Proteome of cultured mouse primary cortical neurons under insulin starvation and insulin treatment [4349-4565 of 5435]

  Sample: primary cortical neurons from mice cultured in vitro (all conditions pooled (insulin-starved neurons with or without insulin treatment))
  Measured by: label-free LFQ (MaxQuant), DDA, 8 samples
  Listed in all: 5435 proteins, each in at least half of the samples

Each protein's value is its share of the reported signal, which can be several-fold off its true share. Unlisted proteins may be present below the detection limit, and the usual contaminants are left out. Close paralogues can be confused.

  Chd9 | 8.4 ppm
  Eif1a | 8.4 ppm, found in 6 of 8
  Dnajb2 | 8.4 ppm
  Mri1 | 8.4 ppm
  Xrn1 | 8.4 ppm
  Ints5 | 8.4 ppm
  Rtn2 | 8.4 ppm
  Rap1gap | 8.4 ppm
  Larp7 | 8.4 ppm
  Trappc13 | 8.4 ppm
  Sorbs1 | 8.4 ppm
  Yif1a | 8.4 ppm, found in 6 of 8
  Kctd15 | 8.3 ppm, found in 4 of 8
  Mettl16 | 8.3 ppm
  Ppie | 8.3 ppm
  Atf2 | 8.3 ppm
  Cntnap4 | 8.3 ppm
  Nrm | 8.3 ppm
  Agl | 8.3 ppm
  Rnf170 | 8.3 ppm
  Cpne5/Cpne9 | 8.3 ppm
  Pom121 | 8.3 ppm
  Adgrb3 | 8.3 ppm
  Sema3c | 8.3 ppm
  Cdk16 | 8.3 ppm
  Washc4 | 8.3 ppm
  Ip6k1 | 8.3 ppm
  Gucy1a2 | 8.3 ppm
  Cog7 | 8.3 ppm
  Gtf3c1 | 8.3 ppm
  Rsrc1 | 8.3 ppm
  Amz2 | 8.3 ppm
  P33monox | 8.3 ppm
  Ophn1 | 8.3 ppm
  Exosc2 | 8.2 ppm
  Slit1 | 8.2 ppm
  Sco1 | 8.2 ppm
  Fkbp9 | 8.2 ppm
  Gnl3l | 8.2 ppm
  Fryl | 8.2 ppm
  Sumf2 | 8.2 ppm
  Trip13 | 8.2 ppm
  Mgst1 | 8.2 ppm, found in 7 of 8
  Foxred1 | 8.2 ppm
  Epha3 | 8.2 ppm, found in 6 of 8
  Tmem186 | 8.2 ppm
  Tcf25 | 8.2 ppm
  Smg8 | 8.2 ppm
  Rab3gap2 | 8.2 ppm
  Nhlrc2 | 8.2 ppm
  Bms1 | 8.2 ppm
  Stim2 | 8.2 ppm
  Elmod2 | 8.1 ppm
  Skic3 | 8.1 ppm
  Gys1 | 8.1 ppm
  Abcb6 | 8.1 ppm
  Git2 | 8.1 ppm
  Hat1 | 8.1 ppm, found in 7 of 8
  Zfr2 | 8.1 ppm
  Ptgr3 | 8.1 ppm
  Vps72 | 8.1 ppm
  Q80X32 (UPF0461 protein C5orf24 homolog) | 8.1 ppm
  Poglut1 | 8.1 ppm
  Ccnl1 | 8.1 ppm
  Ddx41 | 8.1 ppm
  Raver1 | 8 ppm, found in 7 of 8
  Man2c1 | 8 ppm
  Slc25a36 | 8 ppm
  Glmn | 8 ppm
  Igf2bp2 | 8 ppm
  Zfyve27 | 8 ppm, found in 7 of 8
  Tmbim6 | 8 ppm, found in 6 of 8
  Acox3 | 8 ppm
  Slc25a44 | 8 ppm
  Utp11 | 8 ppm
  Tmem209 | 8 ppm
  Pcdh8 | 8 ppm
  Plch1 | 8 ppm
  Safb2 | 8 ppm
  Zdhhc21 | 8 ppm, found in 6 of 8
  Fam210a | 8 ppm
  Cdk13 | 8 ppm
  Soat1 | 8 ppm
  Serpini1 | 8 ppm
  Slc37a4 | 7.9 ppm, found in 6 of 8
  Fbxo3 | 7.9 ppm
  Ift25 | 7.9 ppm
  Pnkp | 7.9 ppm
  Fbxo45 | 7.9 ppm, found in 7 of 8
  Ttyh1 | 7.9 ppm, found in 7 of 8
  Use1 | 7.9 ppm, found in 7 of 8
  Nosip | 7.9 ppm, found in 7 of 8
  Fat1 | 7.9 ppm
  Micu3 | 7.9 ppm
  Rapgef1 | 7.9 ppm
  Upf2 | 7.9 ppm
  Carmil1 | 7.9 ppm
  Gemin5 | 7.9 ppm
  Slc2a1 | 7.9 ppm
  Mcmbp | 7.9 ppm
  Cog5 | 7.9 ppm
  Exosc4 | 7.9 ppm
  Thtpa | 7.9 ppm
  Alyref2 | 7.9 ppm
  Ap3s2 | 7.9 ppm
  Anapc7 | 7.9 ppm
  Fam107b | 7.9 ppm
  Rab15 | 7.9 ppm
  Sptlc2 | 7.8 ppm
  Pik3ca | 7.8 ppm
  Ercc1 | 7.8 ppm
  Tdrd3 | 7.8 ppm
  Lrrc8b | 7.8 ppm
  Scyl1 | 7.8 ppm
  Ptpn12 | 7.8 ppm
  Fastkd2 | 7.8 ppm
  Mrpl34 | 7.8 ppm
  Znf830 | 7.8 ppm, found in 6 of 8
  Morf4l2 | 7.8 ppm
  Tle5 | 7.8 ppm
  Prex1 | 7.8 ppm
  Oxnad1 | 7.8 ppm
  Elp5 | 7.8 ppm
  Surf6 | 7.7 ppm
  Unk | 7.7 ppm
  Dcaf13 | 7.7 ppm
  Gyg1 | 7.7 ppm
  Mal2 | 7.7 ppm
  Dtx3 | 7.7 ppm
  Mak16 | 7.7 ppm
  Comp/Thbs4 | 7.7 ppm
  Tbc1d23 | 7.7 ppm
  Tsr2 | 7.7 ppm
  Gtdc1 | 7.7 ppm
  Uap1 | 7.7 ppm
  Bhmt | 7.7 ppm, found in 7 of 8
  Ciz1 | 7.7 ppm
  Rtp4 | 7.6 ppm
  Dctpp1 | 7.6 ppm
  Snn | 7.6 ppm
  Kdm4b | 7.6 ppm
  Zfyve1 | 7.6 ppm
  AW551984 | 7.6 ppm
  Mef2c | 7.6 ppm, found in 7 of 8
  Ltn1 | 7.6 ppm
  Olfm2 | 7.6 ppm
  5730455P16Rik | 7.6 ppm
  Gspt2 | 7.6 ppm
  Ccdc28b | 7.6 ppm, found in 7 of 8
  Atxn7l3b | 7.6 ppm, found in 7 of 8
  Mcoln1 | 7.6 ppm, found in 7 of 8
  Iqgap2 | 7.6 ppm
  Suz12 | 7.6 ppm
  Plxnb1 | 7.6 ppm
  Ormdl1/Ormdl2 | 7.6 ppm
  Elmo1 | 7.6 ppm, found in 5 of 8
  Gla | 7.6 ppm
  Tbc1d15 | 7.6 ppm
  Gria4 | 7.6 ppm
  Rpp30 | 7.6 ppm
  Ints4 | 7.6 ppm
  Uprt | 7.6 ppm
  Stard7 | 7.6 ppm
  Rwdd4 | 7.6 ppm
  Gabra3 | 7.5 ppm
  Ppic | 7.5 ppm, found in 7 of 8
  Nol4l | 7.5 ppm, found in 7 of 8
  Arhgef11 | 7.5 ppm
  Bod1 | 7.5 ppm
  Lrrc20 | 7.5 ppm
  Nsun4 | 7.5 ppm
  Golim4 | 7.5 ppm
  Nudt4 | 7.5 ppm
  Magt1 | 7.5 ppm, found in 7 of 8
  Keap1 | 7.5 ppm, found in 7 of 8
  Cdk9 | 7.5 ppm
  Rabl6 | 7.5 ppm
  Mex3d | 7.5 ppm
  Cdh10 | 7.5 ppm
  Nell2 | 7.5 ppm
  Arpc1b | 7.5 ppm
  Atg16l1 | 7.4 ppm
  Ppp2r2b | 7.4 ppm, found in 7 of 8
  Ssh2 | 7.4 ppm
  Ube2f | 7.4 ppm
  Ptprm | 7.4 ppm
  Cdh4 | 7.4 ppm
  Wls | 7.4 ppm
  Jund | 7.4 ppm, found in 7 of 8
  Paxbp1 | 7.4 ppm
  Usp32 | 7.4 ppm
  Npdc1 | 7.4 ppm
  Kiaa2013 | 7.4 ppm
  Dicer1 | 7.4 ppm
  Ppp1r12c | 7.4 ppm
  Tmem259 | 7.4 ppm
  Smcr8 | 7.4 ppm
  Osbpl6 | 7.4 ppm
  Magee1 | 7.4 ppm, found in 7 of 8
  Kntc1 | 7.4 ppm, found in 4 of 8
  Nudt5 | 7.4 ppm
  Rusf1 | 7.3 ppm
  Fam117b | 7.3 ppm
  Scaf11 | 7.3 ppm
  Jph4 | 7.3 ppm
  Ercc3 | 7.3 ppm
  Ddx56 | 7.3 ppm
  Galnt16 | 7.3 ppm
  Ptp4a2 | 7.3 ppm
  Pdp2 | 7.3 ppm
  Commd5 | 7.3 ppm
  Sanbr | 7.3 ppm
  Slc31a1 | 7.3 ppm
  Pfkfb2 | 7.3 ppm
  Dnajc30 | 7.3 ppm
  Man2a2 | 7.3 ppm
  Ilvbl | 7.3 ppm